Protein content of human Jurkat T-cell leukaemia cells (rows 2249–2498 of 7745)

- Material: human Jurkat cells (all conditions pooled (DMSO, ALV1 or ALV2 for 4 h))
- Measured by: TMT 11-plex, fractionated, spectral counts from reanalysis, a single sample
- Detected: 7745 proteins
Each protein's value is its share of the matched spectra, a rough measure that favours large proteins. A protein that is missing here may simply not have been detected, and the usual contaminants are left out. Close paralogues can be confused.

2249. Separin (ESPL1) [Q14674]; 130 ppm
2250. Spliceosome-associated protein CWC27 homolog (CWC27) [Q6UX04]; 130 ppm
2251. Mediator of RNA polymerase II transcription subunit 24 (MED24) [O75448]; 130 ppm
2252. Charged multivesicular body protein 2a (CHMP2A) [O43633]; 130 ppm
2253. Chromodomain-helicase-DNA-binding protein 7 (CHD7) [Q9P2D1]; 130 ppm
2254. Peptidyl-prolyl cis-trans isomerase NIMA-interacting 1 (PIN1) [Q13526]; 130 ppm
2255. Proto-oncogene c-Rel (REL) [Q04864]; 130 ppm
2256. Spatacsin (SPG11) [Q96JI7]; 130 ppm
2257. 60S ribosomal export protein NMD3 (NMD3) [Q96D46]; 130 ppm
2258. Large ribosomal subunit protein eL21 (RPL21) [P46778]; 130 ppm
2259. Marginal zone B- and B1-cell-specific protein (MZB1) [Q8WU39]; 130 ppm
2260. Probable ATP-dependent RNA helicase DHX40 (DHX40) [Q8IX18]; 130 ppm
2261. ARF GTPase-activating protein GIT2 (GIT2) [Q14161]; 130 ppm
2262. Phospholipid-transporting ATPase IF (ATP11B) [Q9Y2G3]; 130 ppm
2263. DNA primase large subunit (PRIM2) [P49643]; 130 ppm
2264. Signal recognition particle receptor subunit alpha (SRPRA) [P08240]; 130 ppm
2265. Aspartate--tRNA ligase, mitochondrial (DARS2) [Q6PI48]; 130 ppm
2266. WD repeat-containing protein 81 (WDR81) [Q562E7]; 130 ppm
2267. 6-phosphofructo-2-kinase/fructose-2,6-bisphosphatase 2 (PFKFB2) [O60825]; 130 ppm
2268. STE20/SPS1-related proline-alanine-rich protein kinase (STK39) [Q9UEW8]; 130 ppm
2269. Tumor protein D52 (TPD52) [P55327]; 130 ppm
2270. Mitochondrial import inner membrane translocase subunit TIM44 (TIMM44) [O43615]; 130 ppm
2271. Sodium/potassium-transporting ATPase subunit alpha-3 (ATP1A3) [P13637]; 120 ppm
2272. tRNA (cytosine(72)-C(5))-methyltransferase NSUN6 (NSUN6) [Q8TEA1]; 120 ppm
2273. Small ribosomal subunit protein mS27 (MRPS27) [Q92552]; 120 ppm
2274. SHC SH2 domain-binding protein 1 (SHCBP1) [Q8NEM2]; 120 ppm
2275. Histone acetyltransferase KAT7 (KAT7) [O95251]; 120 ppm
2276. Alanine--tRNA ligase, mitochondrial (AARS2) [Q5JTZ9]; 120 ppm
2277. Holliday junction recognition protein (HJURP) [Q8NCD3]; 120 ppm
2278. Zinc finger CCCH domain-containing protein 18 (ZC3H18) [Q86VM9]; 120 ppm
2279. Small ribosomal subunit protein eS26 (RPS26) [P62854]; 120 ppm
2280. Large ribosomal subunit protein eL18 (RPL18) [Q07020]; 120 ppm
2281. NHL repeat-containing protein 2 (NHLRC2) [Q8NBF2]; 120 ppm
2282. CCR4-NOT transcription complex subunit 2 (CNOT2) [Q9NZN8]; 120 ppm
2283. Jupiter microtubule associated homolog 1 (JPT1) [Q9UK76]; 120 ppm
2284. FAST kinase domain-containing protein 4 (TBRG4) [Q969Z0]; 120 ppm
2285. Inner nuclear membrane protein Man1 (LEMD3) [Q9Y2U8]; 120 ppm
2286. Pyrroline-5-carboxylate reductase 1, mitochondrial (PYCR1) [P32322]; 120 ppm
2287. F-BAR and double SH3 domains protein 2 (FCHSD2) [O94868]; 120 ppm
2288. Zinc finger protein 148 (ZNF148) [Q9UQR1]; 120 ppm
2289. Opioid growth factor receptor (OGFR) [Q9NZT2]; 120 ppm
2290. MAP kinase-activated protein kinase 2 (MAPKAPK2) [P49137]; 120 ppm
2291. Putative RNA-binding protein Luc7-like 1 (LUC7L) [Q9NQ29]; 120 ppm
2292. U6 snRNA-associated Sm-like protein LSm4 (LSM4) [Q9Y4Z0]; 120 ppm
2293. Triokinase/FMN cyclase (TKFC) [Q3LXA3]; 120 ppm
2294. DNA repair protein XRCC4 (XRCC4) [Q13426]; 120 ppm
2295. Phostensin (PPP1R18) [Q6NYC8]; 120 ppm
2296. Phosphatidylinositol 4-kinase type 2-alpha (PI4K2A) [Q9BTU6]; 120 ppm
2297. Transcription initiation factor TFIID subunit 4 (TAF4) [O00268]; 120 ppm
2298. DNA polymerase delta subunit 2 (POLD2) [P49005]; 120 ppm
2299. Vacuolar protein sorting-associated protein 16 homolog (VPS16) [Q9H269]; 120 ppm
2300. Methylmalonyl-CoA mutase, mitochondrial (MMUT) [P22033]; 120 ppm
2301. Lariat debranching enzyme (DBR1) [Q9UK59]; 120 ppm
2302. Cathepsin B (CTSB) [P07858]; 120 ppm
2303. Conserved oligomeric Golgi complex subunit 4 (COG4) [Q9H9E3]; 120 ppm
2304. Protein Jade-1 (JADE1) [Q6IE81]; 120 ppm
2305. Superoxide dismutase [Cu-Zn] (SOD1) [P00441]; 120 ppm
2306. Protein mono-ADP-ribosyltransferase PARP10 (PARP10) [Q53GL7]; 120 ppm
2307. Sec1 family domain-containing protein 1 (SCFD1) [Q8WVM8]; 120 ppm
2308. N-alpha-acetyltransferase 50 (NAA50) [Q9GZZ1]; 120 ppm
2309. SR-related and CTD-associated factor 8 (SCAF8) [Q9UPN6]; 120 ppm
2310. General transcription factor IIH subunit 1 (GTF2H1) [P32780]; 120 ppm
2311. Ubiquitin-associated and SH3 domain-containing protein A (UBASH3A) [P57075]; 120 ppm
2312. Arf-GAP with GTPase, ANK repeat and PH domain-containing protein 2 (AGAP2) [Q99490]; 120 ppm
2313. Bromodomain-containing protein 7 (BRD7) [Q9NPI1]; 120 ppm
2314. Protein AATF (AATF) [Q9NY61]; 120 ppm
2315. Small ribosomal subunit protein eS25 (RPS25) [P62851]; 120 ppm
2316. Sentrin-specific protease 1 (SENP1) [Q9P0U3]; 120 ppm
2317. Phosphatidylinositol 5-phosphate 4-kinase type-2 beta (PIP4K2B) [P78356]; 120 ppm
2318. Annexin A4 (ANXA4) [P09525]; 120 ppm
2319. DNA/RNA-binding protein KIN17 (KIN) [O60870]; 120 ppm
2320. Ubiquitin-like domain-containing CTD phosphatase 1 (UBLCP1) [Q8WVY7]; 120 ppm
2321. Ubiquitin carboxyl-terminal hydrolase 16 (USP16) [Q9Y5T5]; 120 ppm
2322. Exocyst complex component 8 (EXOC8) [Q8IYI6]; 120 ppm
2323. Slit homolog 1 protein (SLIT1) [O75093]; 120 ppm
2324. FH1/FH2 domain-containing protein 1 (FHOD1) [Q9Y613]; 120 ppm
2325. Leucine-rich repeat-containing protein 59 (LRRC59) [Q96AG4]; 120 ppm
2326. Rab GTPase-activating protein 1-like (RABGAP1L) [Q5R372]; 120 ppm
2327. Protein NPAT (NPAT) [Q14207]; 120 ppm
2328. Malectin (MLEC) [Q14165]; 120 ppm
2329. Translation initiation factor eIF2 assembly protein (CDC123) [O75794]; 120 ppm
2330. DNA primase small subunit (PRIM1) [P49642]; 120 ppm
2331. Retinoblastoma-binding protein 5 (RBBP5) [Q15291]; 120 ppm
2332. Neurogenic locus notch homolog protein 1 (NOTCH1) [P46531]; 120 ppm
2333. Denticleless protein homolog (DTL) [Q9NZJ0]; 120 ppm
2334. Fragile X messenger ribonucleoprotein 1 (FMR1) [Q06787]; 120 ppm
2335. Vacuolar protein sorting-associated protein 52 homolog (VPS52) [Q8N1B4]; 120 ppm
2336. Serine protease FAM111A (FAM111A) [Q96PZ2]; 120 ppm
2337. Inhibitor of Bruton tyrosine kinase (IBTK) [Q9P2D0]; 120 ppm
2338. DNA-binding protein RFX7 (RFX7) [Q2KHR2]; 120 ppm
2339. Ankyrin repeat domain-containing protein 50 (ANKRD50) [Q9ULJ7]; 120 ppm
2340. Myomegalin (PDE4DIP) [Q5VU43]; 120 ppm
2341. Liprin-beta-1 (PPFIBP1) [Q86W92]; 120 ppm
2342. Small nuclear ribonucleoprotein E (SNRPE) [P62304]; 120 ppm
2343. Mitogen-activated protein kinase kinase kinase 4 (MAP3K4) [Q9Y6R4]; 120 ppm
2344. Phosphomannomutase 2 (PMM2) [O15305]; 120 ppm
2345. Cip1-interacting zinc finger protein (CIZ1) [Q9ULV3]; 120 ppm
2346. Supervillin (SVIL) [O95425]; 120 ppm
2347. Protein MON2 homolog (MON2) [Q7Z3U7]; 120 ppm
2348. Signal transducer and activator of transcription 5B (STAT5B) [P51692]; 120 ppm
2349. DDB1- and CUL4-associated factor 8 (DCAF8) [Q5TAQ9]; 120 ppm
2350. Transcriptional repressor protein YY1 (YY1) [P25490]; 120 ppm
2351. CCR4-NOT transcription complex subunit 9 (CNOT9) [Q92600]; 120 ppm
2352. Zinc finger protein 292 (ZNF292) [O60281]; 120 ppm
2353. Autophagy-related protein 2 homolog B (ATG2B) [Q96BY7]; 120 ppm
2354. SWI/SNF-related matrix-associated actin-dependent regulator of chromatin subfamily B member 1 (SMARCB1) [Q12824]; 120 ppm
2355. Influenza virus NS1A-binding protein (IVNS1ABP) [Q9Y6Y0]; 120 ppm
2356. Low-density lipoprotein receptor (LDLR) [P01130]; 120 ppm
2357. Peptidyl-prolyl cis-trans isomerase FKBP8 (FKBP8) [Q14318]; 120 ppm
2358. Schlafen family member 5 (SLFN5) [Q08AF3]; 120 ppm
2359. BH3-interacting domain death agonist (BID) [P55957]; 120 ppm
2360. Protein phosphatase 1F (PPM1F) [P49593]; 120 ppm
2361. CDK5 regulatory subunit-associated protein 3 (CDK5RAP3) [Q96JB5]; 120 ppm
2362. MICAL-like protein 1 (MICALL1) [Q8N3F8]; 120 ppm
2363. RNA-binding protein 5 (RBM5) [P52756]; 120 ppm
2364. Enhancer of mRNA-decapping protein 3 (EDC3) [Q96F86]; 120 ppm
2365. Vacuolar protein sorting-associated protein 33A (VPS33A) [Q96AX1]; 120 ppm
2366. SWI/SNF-related matrix-associated actin-dependent regulator of chromatin subfamily A-like protein 1 (SMARCAL1) [Q9NZC9]; 120 ppm
2367. KAT8 regulatory NSL complex subunit 3 (KANSL3) [Q9P2N6]; 120 ppm
2368. tRNA (guanine(26)-N(2))-dimethyltransferase (TRMT1) [Q9NXH9]; 120 ppm
2369. Secernin-1 (SCRN1) [Q12765]; 120 ppm
2370. Histone-lysine N-methyltransferase SMYD3 (SMYD3) [Q9H7B4]; 120 ppm
2371. Nuclear exosome regulator NRDE2 (NRDE2) [Q9H7Z3]; 120 ppm
2372. Transcription factor p65 (RELA) [Q04206]; 120 ppm
2373. Tudor domain-containing protein 3 (TDRD3) [Q9H7E2]; 120 ppm
2374. Nuclear pore glycoprotein p62 (NUP62) [P37198]; 120 ppm
2375. Schlafen family member 11 (SLFN11) [Q7Z7L1]; 120 ppm
2376. Dipeptidyl peptidase 9 (DPP9) [Q86TI2]; 120 ppm
2377. T-cell surface glycoprotein CD5 (CD5) [P06127]; 120 ppm
2378. Receptor-type tyrosine-protein phosphatase F (PTPRF) [P10586]; 120 ppm
2379. Vacuolar protein sorting-associated protein 4A (VPS4A) [Q9UN37]; 120 ppm
2380. Sarcolemmal membrane-associated protein (SLMAP) [Q14BN4]; 120 ppm
2381. Cold-inducible RNA-binding protein (CIRBP) [Q14011]; 120 ppm
2382. Coiled-coil domain-containing protein 25 (CCDC25) [Q86WR0]; 120 ppm
2383. Transformer-2 protein homolog beta (TRA2B) [P62995]; 120 ppm
2384. Heterogeneous nuclear ribonucleoprotein L-like (HNRNPLL) [Q8WVV9]; 120 ppm
2385. Ninein (NIN) [Q8N4C6]; 120 ppm
2386. Charged multivesicular body protein 7 (CHMP7) [Q8WUX9]; 120 ppm
2387. DNA replication complex GINS protein SLD5 (GINS4) [Q9BRT9]; 120 ppm
2388. Putative Polycomb group protein ASXL2 (ASXL2) [Q76L83]; 120 ppm
2389. Flotillin-1 (FLOT1) [O75955]; 120 ppm
2390. V-type proton ATPase 116 kDa subunit a 1 (ATP6V0A1) [Q93050]; 120 ppm
2391. Triple functional domain protein (TRIO) [O75962]; 120 ppm
2392. 26S proteasome non-ATPase regulatory subunit 4 (PSMD4) [P55036]; 120 ppm
2393. Core-binding factor subunit beta (CBFB) [Q13951]; 120 ppm
2394. Integrator complex subunit 11 (INTS11) [Q5TA45]; 120 ppm
2395. Mesencephalic astrocyte-derived neurotrophic factor (MANF) [P55145]; 120 ppm
2396. LIM domain-containing protein 1 (LIMD1) [Q9UGP4]; 120 ppm
2397. RNA-binding protein 33 (RBM33) [Q96EV2]; 120 ppm
2398. Rap1 GTPase-activating protein 2 (RAP1GAP2) [Q684P5]; 120 ppm
2399. E3 ubiquitin-protein ligase RAD18 (RAD18) [Q9NS91]; 120 ppm
2400. CREB-binding protein (CREBBP) [Q92793]; 120 ppm
2401. E3 ubiquitin-protein ligase HECTD3 (HECTD3) [Q5T447]; 120 ppm
2402. Glycylpeptide N-tetradecanoyltransferase 1 (NMT1) [P30419]; 120 ppm
2403. Integrator complex subunit 10 (INTS10) [Q9NVR2]; 120 ppm
2404. cAMP-dependent protein kinase type II-alpha regulatory subunit (PRKAR2A) [P13861]; 120 ppm
2405. COP9 signalosome complex subunit 6 (COPS6) [Q7L5N1]; 120 ppm
2406. Inosine triphosphate pyrophosphatase (ITPA) [Q9BY32]; 120 ppm
2407. Oxysterol-binding protein-related protein 9 (OSBPL9) [Q96SU4]; 120 ppm
2408. Serine palmitoyltransferase 2 (SPTLC2) [O15270]; 120 ppm
2409. 26S proteasome non-ATPase regulatory subunit 8 (PSMD8) [P48556]; 120 ppm
2410. Serine protease FAM111B (FAM111B) [Q6SJ93]; 120 ppm
2411. Disks large homolog 1 (DLG1) [Q12959]; 120 ppm
2412. Methylmalonate-semialdehyde/malonate-semialdehyde dehydrogenase [acylating], mitochondrial (ALDH6A1) [Q02252]; 120 ppm
2413. cAMP-dependent protein kinase catalytic subunit alpha (PRKACA) [P17612]; 120 ppm
2414. Sentrin-specific protease 3 (SENP3) [Q9H4L4]; 120 ppm
2415. Dynein axonemal assembly factor 10 (DNAAF10) [Q96MX6]; 120 ppm
2416. Malignant T-cell-amplified sequence 1 (MCTS1) [Q9ULC4]; 120 ppm
2417. Large ribosomal subunit protein eL33 (RPL35A) [P18077]; 120 ppm
2418. DNA topoisomerase 3-beta-1 (TOP3B) [O95985]; 120 ppm
2419. Tetratricopeptide repeat protein 5 (TTC5) [Q8N0Z6]; 120 ppm
2420. ATPase GET3 (GET3) [O43681]; 120 ppm
2421. Pseudouridylate synthase PUS7L (PUS7L) [Q9H0K6]; 120 ppm
2422. Isobutyryl-CoA dehydrogenase, mitochondrial (ACAD8) [Q9UKU7]; 120 ppm
2423. Protein FAN (NSMAF) [Q92636]; 120 ppm
2424. tRNA N6-adenosine threonylcarbamoyltransferase (OSGEP) [Q9NPF4]; 120 ppm
2425. Aladin (AAAS) [Q9NRG9]; 120 ppm
2426. DNA fragmentation factor subunit alpha (DFFA) [O00273]; 120 ppm
2427. ATPase family AAA domain-containing protein 5 (ATAD5) [Q96QE3]; 120 ppm
2428. Aurora kinase B (AURKB) [Q96GD4]; 120 ppm
2429. ATP synthase peripheral stalk subunit b, mitochondrial (ATP5PB) [P24539]; 120 ppm
2430. Raftlin (RFTN1) [Q14699]; 120 ppm
2431. Splicing regulator SDE2 (SDE2) [Q6IQ49]; 120 ppm
2432. Cysteine desulfurase (NFS1) [Q9Y697]; 120 ppm
2433. 4'-phosphopantetheine phosphatase (PANK4) [Q9NVE7]; 120 ppm
2434. Glutathione S-transferase kappa 1 (GSTK1) [Q9Y2Q3]; 120 ppm
2435. Dolichyl-diphosphooligosaccharide--protein glycosyltransferase subunit 2 (RPN2) [P04844]; 120 ppm
2436. Mitotic deacetylase-associated SANT domain protein (MIDEAS) [Q6PJG2]; 120 ppm
2437. Serine/threonine-protein phosphatase PGAM5, mitochondrial (PGAM5) [Q96HS1]; 120 ppm
2438. Transmembrane 9 superfamily member 2 (TM9SF2) [Q99805]; 120 ppm
2439. Muscleblind-like protein 1 (MBNL1) [Q9NR56]; 120 ppm
2440. WD repeat-containing protein 74 (WDR74) [Q6RFH5]; 120 ppm
2441. Eukaryotic initiation factor 4A-II (EIF4A2) [Q14240]; 120 ppm
2442. NmrA-like family domain-containing protein 1 (NMRAL1) [Q9HBL8]; 120 ppm
2443. Dolichyl-diphosphooligosaccharide--protein glycosyltransferase subunit STT3A (STT3A) [P46977]; 120 ppm
2444. Protein bicaudal D homolog 2 (BICD2) [Q8TD16]; 120 ppm
2445. Tetratricopeptide repeat protein 4 (TTC4) [O95801]; 120 ppm
2446. Tripartite motif-containing protein 26 (TRIM26) [Q12899]; 120 ppm
2447. N-acetylneuraminate-9-phosphate synthase (NANS) [Q9NR45]; 120 ppm
2448. Zinc finger CCCH domain-containing protein 7B (ZC3H7B) [Q9UGR2]; 120 ppm
2449. SAP30-binding protein (SAP30BP) [Q9UHR5]; 120 ppm
2450. Serine/threonine-protein kinase 3 (STK3) [Q13188]; 120 ppm
2451. Constitutive coactivator of PPAR-gamma-like protein 2 (FAM120C) [Q9NX05]; 120 ppm
2452. Kelch repeat and BTB domain-containing protein 8 (KBTBD8) [Q8NFY9]; 110 ppm
2453. Translation initiation factor eIF2B subunit epsilon (EIF2B5) [Q13144]; 110 ppm
2454. Little elongation complex subunit 1 (ICE1) [Q9Y2F5]; 110 ppm
2455. Nucleus accumbens-associated protein 1 (NACC1) [Q96RE7]; 110 ppm
2456. Tyrosine-protein kinase ABL1 (ABL1) [P00519]; 110 ppm
2457. Coiled-coil domain-containing protein 86 (CCDC86) [Q9H6F5]; 110 ppm
2458. Translation initiation factor eIF2B subunit alpha (EIF2B1) [Q14232]; 110 ppm
2459. Palmitoyl-protein thioesterase 1 (PPT1) [P50897]; 110 ppm
2460. Spindle and centriole-associated protein 1 (SPICE1) [Q8N0Z3]; 110 ppm
2461. Casein kinase I isoform alpha (CSNK1A1) [P48729]; 110 ppm
2462. Protein transport protein Sec24A (SEC24A) [O95486]; 110 ppm
2463. Ethylmalonyl-CoA decarboxylase (ECHDC1) [Q9NTX5]; 110 ppm
2464. Costars family protein ABRACL (ABRACL) [Q9P1F3]; 110 ppm
2465. WD repeat-containing protein 5 (WDR5) [P61964]; 110 ppm
2466. Caspase recruitment domain-containing protein 11 (CARD11) [Q9BXL7]; 110 ppm
2467. Katanin p60 ATPase-containing subunit A1 (KATNA1) [O75449]; 110 ppm
2468. Erlin-2 (ERLIN2) [O94905]; 110 ppm
2469. Dual specificity tyrosine-phosphorylation-regulated kinase 1A (DYRK1A) [Q13627]; 110 ppm
2470. Ribonucleoprotein PTB-binding 1 (RAVER1) [Q8IY67]; 110 ppm
2471. Adapter SH3BGRL (SH3BGRL) [O75368]; 110 ppm
2472. ETS-related transcription factor Elf-1 (ELF1) [P32519]; 110 ppm
2473. Sodium/potassium-transporting ATPase subunit beta-3 (ATP1B3) [P54709]; 110 ppm
2474. 2-oxoisovalerate dehydrogenase subunit alpha, mitochondrial (BCKDHA) [P12694]; 110 ppm
2475. Probable ATP-dependent RNA helicase DHX34 (DHX34) [Q14147]; 110 ppm
2476. Heat shock 70 kDa protein 14 (HSPA14) [Q0VDF9]; 110 ppm
2477. UMP-CMP kinase 2, mitochondrial (CMPK2) [Q5EBM0]; 110 ppm
2478. Armadillo repeat-containing protein 6 (ARMC6) [Q6NXE6]; 110 ppm
2479. RNA polymerase II elongation factor ELL (ELL) [P55199]; 110 ppm
2480. Phosphatidylinositol 4-phosphate 3-kinase C2 domain-containing subunit beta (PIK3C2B) [O00750]; 110 ppm
2481. Protein IWS1 homolog (IWS1) [Q96ST2]; 110 ppm
2482. Enoyl-CoA delta isomerase 2 (ECI2) [O75521]; 110 ppm
2483. Regulation of nuclear pre-mRNA domain-containing protein 1B (RPRD1B) [Q9NQG5]; 110 ppm
2484. UDP-N-acetylhexosamine pyrophosphorylase (UAP1) [Q16222]; 110 ppm
2485. Gamma-tubulin complex component 4 (TUBGCP4) [Q9UGJ1]; 110 ppm
2486. Prolyl 4-hydroxylase subunit alpha-1 (P4HA1) [P13674]; 110 ppm
2487. Methyl-CpG-binding domain protein 3 (MBD3) [O95983]; 110 ppm
2488. CCR4-NOT transcription complex subunit 3 (CNOT3) [O75175]; 110 ppm
2489. Glutamine and serine-rich protein 1 (QSER1) [Q2KHR3]; 110 ppm
2490. Lysine-specific demethylase 4B (KDM4B) [O94953]; 110 ppm
2491. Phosphatidylinositol-3,5-bisphosphate 3-phosphatase MTMR3 (MTMR3) [Q13615]; 110 ppm
2492. Conserved oligomeric Golgi complex subunit 7 (COG7) [P83436]; 110 ppm
2493. DNA topoisomerase 3-alpha (TOP3A) [Q13472]; 110 ppm
2494. Phosphorylase b kinase gamma catalytic chain, liver/testis isoform (PHKG2) [P15735]; 110 ppm
2495. Histone acetyltransferase KAT8 (KAT8) [Q9H7Z6]; 110 ppm
2496. Tubulin-folding cofactor B (TBCB) [Q99426]; 110 ppm
2497. mRNA-capping enzyme (RNGTT) [O60942]; 110 ppm
2498. Flavin reductase (NADPH) (BLVRB) [P30043]; 110 ppm